**FAHD2 (Oxaloacetate tautomerase FAHD2, mitochondrial), Oryza sativa**

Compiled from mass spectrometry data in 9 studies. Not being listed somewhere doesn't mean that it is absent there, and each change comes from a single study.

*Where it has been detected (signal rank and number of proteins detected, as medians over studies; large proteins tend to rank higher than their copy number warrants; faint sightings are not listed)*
- seedling | rank 630 of 4200 (1 study)
- seed | rank 810 of 6000 (1 study)
- leaf | rank 1000 of 6800 (6 studies, 530 to 3500)
- cultured cells | rank 630 of 1900 (1 study)
- anther | rank 950 of 1700 (1 study)
- leaf (Oryza sativa with Magnaporthe oryzae) | rank 1200 of 2300 (1 study)

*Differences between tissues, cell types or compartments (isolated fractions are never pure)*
- Oryza sativa; seed vs leaf: 1.6× higher (n=3)